mdh1 Malate dehydrogenase, cytoplasmic, Xenopus tropicalis

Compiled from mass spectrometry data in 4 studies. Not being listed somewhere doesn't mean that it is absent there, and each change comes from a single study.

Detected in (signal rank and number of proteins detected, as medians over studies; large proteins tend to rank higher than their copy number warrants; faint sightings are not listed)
* back skin: #61 of 2100 (1 study)
* toe tip: #68 of 2300 (1 study)
* embryo: #65 of 1900 (1 study)
* toe tip with claw: #82 of 2100 (1 study)
* stratum corneum: #66 of 290 (1 study)

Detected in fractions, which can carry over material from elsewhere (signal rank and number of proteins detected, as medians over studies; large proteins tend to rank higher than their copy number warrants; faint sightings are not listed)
* skin, stratum corneum: #160 of 1200 (1 study)